## Small-molecule composition of resting whole blood from healthy young women, sampled as dried blood spots (HILIC panel)

Healthy, physically active women aged 18 to 35 gave a fingertip blood drop at rest, before a cardiopulmonary exercise test. The drop was taken up by a volumetric microsampling tip and dried into a dried blood spot. Polar metabolites were quantified by targeted hydrophilic-interaction LC-MS with isotope-labelled internal standards. Because the sample is whole blood, it carries red-cell contents as well as plasma solutes.

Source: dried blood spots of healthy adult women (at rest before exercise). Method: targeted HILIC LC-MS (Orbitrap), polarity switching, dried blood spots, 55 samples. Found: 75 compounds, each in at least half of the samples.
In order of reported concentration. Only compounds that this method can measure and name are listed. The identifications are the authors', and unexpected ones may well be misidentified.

| name | seen in |
| --- | --- |
| Urea | 55/55 |
| Glucose | 55/55 |
| 3-Hydroxybutyric acid | 55/55 |
| Lactic acid | 34/55 |
| Alanine | 55/55 |
| Creatine | 55/55 |
| Citric acid | 55/55 |
| Glutathione disulfide | 37/55 |
| Glutamine | 55/55 |
| Glycine | 55/55 |
| Proline | 55/55 |
| Glutamic acid | 55/55 |
| Threonine | 55/55 |
| Leucine | 55/55 |
| Histidine | 55/55 |
| Ornithine | 55/55 |
| Phosphocholine | 55/55 |
| Pyruvic acid | 55/55 |
| Isoleucine | 55/55 |
| Phenylalanine | 55/55 |
| AMP | 55/55 |
| 1-Methylhydantoin | 55/55 |
| Asparagine | 55/55 |
| GABA | 55/55 |
| Creatinine | 55/55 |
| 2-Hydroxybutyric acid | 55/55 |
| Inositol | 55/55 |
| Carnitine | 55/55 |
| Nicotinamide | 55/55 |
| Mannitol | 55/55 |
| Spermidine | 55/55 |
| Oxalic acid | 50/55 |
| Cysteic acid | 53/55 |
| CAR 2:0 | 52/55 |
| NAD+ | 55/55 |
| Pseudouridine | 55/55 |
| Homoserine | 55/55 |
| N-Acetylputrescine | 55/55 |
| UMP | 55/55 |
| NADP+ | 49/55 |
| Guanidoacetic acid | 55/55 |
| Phosphocreatine | 55/55 |
| Inosine | 51/55 |
| Uridine | 54/55 |
| Kynurenine | 55/55 |
| 4-Hydroxyproline | 55/55 |
| Hypoxanthine | 55/55 |
| Ophthalmic acid | 55/55 |
| Aminoadipic acid | 53/55 |
| 2-Phosphoglyceric acid | 54/55 |
| N4-Acetylcytidine | 51/55 |
| Glucono-1,5-lactone | 55/55 |
| S-Adenosylmethionine | 49/55 |
| Xanthine | 55/55 |
| Arabinose | 49/55 |
| Lactose | 50/55 |
| Guanine | 55/55 |
| Cadaverine | 55/55 |
| Glycerophosphocholine | 55/55 |
| 5'-Methylthioadenosine | 55/55 |
| Carbamoylaspartic acid | 41/55 |
| Mevalonic acid | 55/55 |
| Rhamnose | 45/55 |
| Pantothenic acid | 55/55 |
| Nicotinic acid adenine dinucleotide | 52/55 |
| Adenine | 55/55 |
| Argininosuccinic acid | 51/55 |
| CAR 4:0 | 55/55 |
| Cytidine | 40/55 |
| CAR 5:0 | 55/55 |
| CAR 5:0;O | 54/55 |
| Cytosine | 41/55 |
| Uracil | 31/55 |
| CAR 4:1;O2 | 36/55 |
| CAR 4:0;O | 33/55 |

Urea and glucose lead the list, followed by 3-hydroxybutyrate, lactate, alanine and creatine. Red-cell metabolites such as glutathione disulfide, AMP and NAD+ appear alongside the plasma amino acids.